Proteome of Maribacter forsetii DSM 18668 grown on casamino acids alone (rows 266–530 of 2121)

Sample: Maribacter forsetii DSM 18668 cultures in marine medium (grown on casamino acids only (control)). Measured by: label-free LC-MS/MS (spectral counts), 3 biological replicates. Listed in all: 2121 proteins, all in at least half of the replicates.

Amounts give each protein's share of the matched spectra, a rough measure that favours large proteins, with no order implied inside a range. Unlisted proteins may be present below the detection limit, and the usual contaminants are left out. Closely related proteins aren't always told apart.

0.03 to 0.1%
WP_027064529.1 (50S ribosomal protein L20)
WP_027064819.1 (50S ribosomal protein L14)
WP_027066022.1 (rod shape-determining protein)
WP_027066901.1 (winged helix-turn-helix transcriptional regulator)
WP_027067854.1 (50S ribosomal protein L11)
WP_036150583.1 (large conductance mechanosensitive channel protein MscL)
WP_036150587.1 (prolyl oligopeptidase family serine peptidase)
WP_036150611.1 (ketoacyl-ACP synthase III)
WP_036150616.1 (4-hydroxythreonine-4-phosphate dehydrogenase PdxA)
WP_036150673.1 (DNA starvation/stationary phase protection protein)
WP_036150803.1 (S8 family peptidase)
WP_036150811.1 (S41 family peptidase)
WP_036150856.1 (glutamate--tRNA ligase)
WP_036150877.1 (glutamine--tRNA ligase/YqeY domain fusion protein)
WP_036150910.1 (hypothetical protein)
WP_036150912.1 (hypothetical protein)
WP_036150926.1 (FAD-binding oxidoreductase)
WP_036150932.1 (NAD-dependent epimerase/dehydratase)
WP_036150982.1 (ferredoxin--NADP reductase)
WP_036151002.1 (F0F1 ATP synthase subunit B)
WP_036151005.1 (ATP synthase F1 subunit delta)
WP_036151070.1 (transglycosylase domain-containing protein)
WP_036151079.1 (serine hydrolase)
WP_036151109.1 (exodeoxyribonuclease III)
WP_036151119.1 (Fe-S cluster assembly protein SufB)
WP_036151121.1 (Fe-S cluster assembly protein SufD)
WP_036151169.1 (porphobilinogen synthase)
WP_036151202.1 (ferrochelatase)
WP_036151207.1 (dienelactone hydrolase)
WP_036151209.1 (glycosyl hydrolase)
WP_036151215.1 (enoyl-CoA hydratase-related protein)
WP_036151217.1 (hypothetical protein)
WP_036151252.1 (TIM barrel protein)
WP_036151258.1 (sugar phosphate isomerase/epimerase)
WP_036151267.1 (sugar phosphate isomerase/epimerase)
WP_036151269.1 (YicC family protein)
WP_036151307.1 (efflux RND transporter periplasmic adaptor subunit)
WP_036151344.1 (RIP metalloprotease RseP)
WP_036151358.1 (TonB-dependent receptor)
WP_036151383.1 (methylmalonyl-CoA mutase)
WP_036151445.1 (glycosyl hydrolase)
WP_036151449.1 (M20/M25/M40 family metallo-hydrolase)
WP_036151599.1 (GDP-mannose 4,6-dehydratase)
WP_036151642.1 (tyrosine-protein kinase domain-containing protein)
WP_036151664.1 (DNA polymerase III subunit alpha)
WP_036151667.1 (30S ribosomal protein S16)
WP_036151689.1 (sugar phosphate nucleotidyltransferase)
WP_036151709.1 (urocanate hydratase)
WP_036151713.1 (histidine ammonia-lyase)
WP_036151776.1 (dipeptidase)
WP_036151789.1 (UDP-glucose 4-epimerase GalE)
WP_036151821.1 (RNA polymerase factor sigma-54)
WP_036151830.1 (UMP kinase)
WP_036151836.1 (30S ribosomal protein S9)
WP_036151839.1 (50S ribosomal protein L13)
WP_036151879.1 (cytochrome c3 family protein)
WP_036151886.1 (cytochrome c oxidase subunit II)
WP_036151949.1 (efflux RND transporter periplasmic adaptor subunit)
WP_036151960.1 (NifU family protein)
WP_036151971.1 (ACP S-malonyltransferase)
WP_036151975.1 (OmpA family protein)
WP_036151998.1 (ATP-dependent Clp endopeptidase proteolytic subunit ClpP)
WP_036152016.1 (OmpH family outer membrane protein)
WP_036152136.1 (50S ribosomal protein L23)
WP_036152138.1 (50S ribosomal protein L2)
WP_036152139.1 (30S ribosomal protein S19)
WP_036152144.1 (50S ribosomal protein L16)
WP_036152148.1 (50S ribosomal protein L24)
WP_036152154.1 (30S ribosomal protein S8)
WP_036152167.1 (30S ribosomal protein S13)
WP_036152183.1 (glutamine-hydrolyzing carbamoyl-phosphate synthase small subunit)
WP_036152185.1 (glycogen/starch synthase)
WP_036152211.1 (arginine--tRNA ligase)
WP_036152216.1 (bifunctional 5,10-methylenetetrahydrofolate dehydrogenase/5,10-methenyltetrahydrofolate cyclohydrolase)
WP_036152218.1 (alpha/beta hydrolase-fold protein)
WP_036152262.1 (MBL fold metallo-hydrolase)
WP_036152389.1 (3-deoxy-8-phosphooctulonate synthase)
WP_036152550.1 (cysteine--tRNA ligase)
WP_036152557.1 (outer membrane protein transport protein)
WP_036152560.1 (proline--tRNA ligase)
WP_036152669.1 (Gfo/Idh/MocA family oxidoreductase)
WP_036152672.1 (DUF1080 domain-containing protein)
WP_036152737.1 (glutamine synthetase beta-grasp domain-containing protein)
WP_036152745.1 (peptide chain release factor 1)
WP_036152756.1 (DUF4197 domain-containing protein)
WP_036152805.1 (sigma-54 dependent transcriptional regulator)
WP_036152812.1 (peptidylprolyl isomerase)
WP_036152860.1 (DUF4856 domain-containing protein)
WP_036152923.1 (nucleoid-associated protein)
WP_036153081.1 (MoxR family ATPase)
WP_036153120.1 (PAS domain S-box protein)
WP_036153246.1 (type IX secretion system membrane protein PorP/SprF)
WP_036153271.1 (acetyl-CoA carboxylase carboxyltransferase subunit alpha)
WP_036153273.1 (replicative DNA helicase)
WP_036153311.1 (23S rRNA (uracil(1939)-C(5))-methyltransferase RlmD)
WP_036153328.1 (cysteine desulfurase family protein)
WP_036153350.1 (DUF349 domain-containing protein)
WP_036153370.1 (RelA/SpoT family protein)
WP_036153417.1 (nucleoside-diphosphate kinase)
WP_036153424.1 (tetratricopeptide repeat protein)
WP_036153532.1 (ATP-grasp domain-containing protein)
WP_036153536.1 (glycosyltransferase family 4 protein)
WP_036153546.1 (hypothetical protein)
WP_036153547.1 (nucleotide sugar dehydrogenase)
WP_036153548.1 (NAD-dependent epimerase/dehydratase family protein)
WP_036153556.1 (polysaccharide export protein)
WP_036153608.1 (phosphoribosylaminoimidazolesuccinocarboxamide synthase)
WP_036153645.1 (response regulator)
WP_036153647.1 (histidine kinase dimerization/phosphoacceptor domain -containing protein)
WP_036153674.1 (hypothetical protein)
WP_036153689.1 (zinc-dependent metalloprotease)
WP_036153696.1 (OmpA family protein)
WP_036153729.1 (excinuclease ABC subunit UvrA)
WP_036153750.1 (dihydroorotase)
WP_036153816.1 (ankyrin repeat domain-containing protein)
WP_036153829.1 (3,4-dihydroxy-2-butanone-4-phosphate synthase)
WP_036153833.1 (outer membrane lipoprotein carrier protein LolA)
WP_036153834.1 (DNA translocase FtsK)
WP_036153844.1 (peroxiredoxin)
WP_036153848.1 (aminotransferase class I/II-fold pyridoxal phosphate-dependent enzyme)
WP_036153901.1 (dihydroxy-acid dehydratase)
WP_036153902.1 (biosynthetic-type acetolactate synthase large subunit)
WP_036153921.1 (3-isopropylmalate dehydrogenase)
WP_036153927.1 (3-isopropylmalate dehydratase large subunit)
WP_036153945.1 (3'-5' exonuclease)
WP_036153962.1 (TIGR00730 family Rossman fold protein)
WP_036154002.1 (alpha/beta fold hydrolase)
WP_036154126.1 (tetratricopeptide repeat-containing sensor histidine kinase)
WP_036154128.1 (M28 family peptidase)
WP_036154133.1 (carboxypeptidase)
WP_036154154.1 (D-2-hydroxyacid dehydrogenase)
WP_036154163.1 (redox-regulated ATPase YchF)
WP_036154168.1 (DNA topoisomerase IV subunit B)
WP_036154199.1 (bifunctional UDP-3-O-[3-hydroxymyristoyl] N-acetylglucosamine deacetylase/3-hydroxyacyl-ACP dehydratase)
WP_036154203.1 (elongation factor P)
WP_036154263.1 (magnesium chelatase)
WP_036154319.1 (PLP-dependent transferase)
WP_036154321.1 (pyridoxal-phosphate dependent enzyme)
WP_036154427.1 (DNA repair ATPase)
WP_036154436.1 (hypothetical protein)
WP_036154748.1 (dehydrogenase E1 component subunit alpha/beta)
WP_036154750.1 (2-oxoglutarate and iron-dependent oxygenase domain-containing protein)
WP_036154759.1 (polyphosphate kinase 1)
WP_036154768.1 (FAD-binding and (Fe-S)-binding domain-containing protein)
WP_036154770.1 (TlpA disulfide reductase family protein)
WP_036154780.1 (gamma-glutamyltransferase)
WP_036154859.1 (PorP/SprF family type IX secretion system membrane protein)
WP_036154922.1 (NAD-dependent DNA ligase LigA)
WP_036154940.1 (chromosomal replication initiator protein DnaA)
WP_036154953.1 (hypothetical protein)
WP_036154965.1 (M42 family metallopeptidase)
WP_036154972.1 (glucose 1-dehydrogenase)
WP_036154974.1 (histidine--tRNA ligase)
WP_036154980.1 (30S ribosomal protein S6)
WP_036154982.1 (LytTR family DNA-binding domain-containing protein)
WP_036155012.1 (alpha-amylase family glycosyl hydrolase)
WP_036155106.1 (methyltransferase domain-containing protein)
WP_036155127.1 (glycoside hydrolase family 15 protein)
WP_036155130.1 (bifunctional alpha,alpha-trehalose-phosphate synthase (UDP-forming)/trehalose-phosphatase)
WP_036155168.1 (hypothetical protein)
WP_036155182.1 (alpha/beta fold hydrolase)
WP_036155364.1 (hypothetical protein)
WP_036155442.1 (TldD/PmbA family protein)
WP_036155444.1 (TldD/PmbA family protein)
WP_036155545.1 (phosphate acetyltransferase)
WP_036155562.1 (glutamate synthase-related protein)
WP_036155668.1 (bifunctional aspartate kinase/homoserine dehydrogenase I)
WP_036155701.1 (hypothetical protein)
WP_036155797.1 (MoxR family ATPase)
WP_036155808.1 (DUF1080 domain-containing protein)
WP_036155818.1 (CTP synthase)
WP_036155858.1 (signal recognition particle-docking protein FtsY)
WP_036155882.1 (ketoacyl-ACP synthase III)
WP_036155894.1 (DUF885 domain-containing protein)
WP_036155928.1 (peptide chain release factor 3)
WP_036155937.1 (50S ribosomal protein L7/L12)
WP_036155955.1 (acyl-CoA dehydrogenase family protein)
WP_036155969.1 (YceI family protein)
WP_036155971.1 (anthranilate synthase component I family protein)
WP_036155976.1 (indole-3-glycerol phosphate synthase TrpC)
WP_036156023.1 (valine--tRNA ligase)
WP_036156027.1 (pyridoxal phosphate-dependent aminotransferase)
WP_036156068.1 (ATP-dependent Clp protease proteolytic subunit)
WP_036156131.1 (Na(+)-translocating NADH-quinone reductase subunit C)
WP_036156158.1 (sigma-70 family RNA polymerase sigma factor)
WP_036156175.1 (cell division protein FtsA)
WP_036156203.1 (TIR domain-containing protein)
WP_036156230.1 (NAD(+) synthase)
WP_036156281.1 (NAD(P)/FAD-dependent oxidoreductase)
WP_036156288.1 (phosphoadenosine phosphosulfate reductase family protein)
WP_036156308.1 (amidohydrolase)
WP_036156314.1 (methionine adenosyltransferase)
WP_036156334.1 (electron transfer flavoprotein subunit beta/FixA family protein)
WP_036156360.1 (alkaline phosphatase family protein)
WP_036156378.1 (type IX secretion system outer membrane channel protein PorV)
WP_036156457.1 (DUF4136 domain-containing protein)
WP_036156470.1 (LemA family protein)
WP_036156515.1 (TerD family protein)
WP_036156521.1 (VWA domain-containing protein)
WP_036156532.1 (kinase)
WP_036156640.1 (sugar kinase)
WP_036156669.1 (histidinol-phosphate transaminase)
WP_036156710.1 (serine hydrolase)
WP_036156753.1 (ABC-F family ATP-binding cassette domain-containing protein)
WP_036156759.1 (gliding motility protein GldN)
WP_036156763.1 (gliding motility protein GldL)
WP_036156767.1 (formimidoylglutamase)
WP_036156808.1 (carboxy terminal-processing peptidase)
WP_036156911.1 (S4 domain-containing protein)
WP_036156938.1 (RagB/SusD family nutrient uptake outer membrane protein)
WP_036156948.1 (metallophosphoesterase)
WP_036156972.1 (acylase)
WP_036157018.1 (response regulator transcription factor)
WP_036157045.1 (dihydroorotase)
WP_036157110.1 (transcription elongation factor GreA)
WP_036157123.1 (DUF4301 family protein)
WP_036157168.1 (hypothetical protein)
WP_036157176.1 (biotin synthase BioB)
WP_036157191.1 (PDZ domain-containing protein)
WP_036157231.1 (aldo/keto reductase)
WP_036157251.1 (PAS domain S-box protein)
WP_036157259.1 (protein kinase)
WP_036157284.1 (hypothetical protein)
WP_036157334.1 (glycerol kinase GlpK)
WP_036157363.1 (acyl-ACP desaturase)
WP_036157371.1 (SPFH domain-containing protein)
WP_036157474.1 (beta-ketoacyl-ACP synthase II)
WP_036157486.1 (superoxide dismutase)
WP_036157537.1 (translation elongation factor 4)
WP_036157547.1 (type IX secretion system membrane protein PorP/SprF)
WP_036157566.1 (succinate dehydrogenase/fumarate reductase iron-sulfur subunit)
WP_036157582.1 (glycosyl hydrolase)
WP_036157880.1 (glutamine synthetase III)
WP_036157919.1 (amidohydrolase family protein)
WP_036158270.1 (2-isopropylmalate synthase, partial)
WP_036158325.1 (M28 family metallopeptidase)
WP_036158513.1 (LysM peptidoglycan-binding domain-containing protein)
WP_036158549.1 (class I mannose-6-phosphate isomerase)
WP_036158558.1 (OmpA family protein)
WP_036158588.1 (acetyl-CoA carboxylase, carboxyltransferase subunit beta)
WP_036158659.1 (aromatic amino acid hydroxylase)
WP_036158773.1 (uroporphyrinogen-III synthase)
WP_036158789.1 (pitrilysin family protein)
WP_036158795.1 (Rne/Rng family ribonuclease)
WP_051941678.1 (PAS domain S-box protein)
WP_051941731.1 (M20/M25/M40 family metallo-hydrolase)
WP_051941752.1 (peptidoglycan bridge formation glycyltransferase FemA/FemB family protein)
WP_051941768.1 (helix-hairpin-helix domain-containing protein)
WP_051941855.1 (EboA domain-containing protein)
WP_051941859.1 (HEAT repeat domain-containing protein)
WP_051941913.1 (PAS domain S-box protein)
WP_074672980.1 (translation initiation factor IF-3)
WP_084684610.1 (hybrid non-ribosomal peptide synthetase/type I polyketide synthase)
WP_084684626.1 (adenylate kinase)
WP_084684725.1 (amidohydrolase family protein)
WP_084684728.1 (glycerophosphodiester phosphodiesterase family protein)
WP_084684740.1 (amidohydrolase)
WP_157486444.1 (hypothetical protein)
WP_167333084.1 (PAS domain S-box protein)
WP_167333123.1 (DNA phosphorothioation-dependent restriction protein DptH)
WP_245232990.1 (sensor histidine kinase)
WP_245232995.1 (peptidase M61)
WP_245233032.1 (outer membrane protein assembly factor BamD)
WP_245233054.1 (thrombospondin type 3 repeat-containing protein)
WP_245233085.1 (TIM barrel protein)